TIMP2 with N-terminal TurboID versus secreted TurboID alone: extracellular proximity labeling in human HT1080 cells

TIMP2 is a secreted inhibitor of matrix metalloproteinases that also helps activate pro-MMP2 at the cell surface. Untreated HT1080 fibrosarcoma cells secreted TIMP2 fused to the biotin ligase TurboID at its N-terminus. The ligase tags proteins near the bait outside the cell, and the tagged proteins were captured on streptavidin. The comparison is against cells secreting TurboID alone, which captures nonspecific background labeling.

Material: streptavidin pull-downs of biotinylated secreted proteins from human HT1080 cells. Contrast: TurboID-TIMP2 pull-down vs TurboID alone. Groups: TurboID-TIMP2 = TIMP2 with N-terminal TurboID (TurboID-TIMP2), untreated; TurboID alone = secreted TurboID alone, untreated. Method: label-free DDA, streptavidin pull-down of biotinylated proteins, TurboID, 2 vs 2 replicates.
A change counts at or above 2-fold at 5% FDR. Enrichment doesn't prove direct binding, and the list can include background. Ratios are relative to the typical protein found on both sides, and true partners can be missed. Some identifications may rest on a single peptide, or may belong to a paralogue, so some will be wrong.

Of 40 proteins compared, 1 was enriched.

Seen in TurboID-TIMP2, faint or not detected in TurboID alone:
symbol	protein name	replicates detected
TIMP2	Metalloproteinase inhibitor 2	2/2

TIMP2 itself stands out over the ligase-alone background. This shows the fusion was secreted and captured.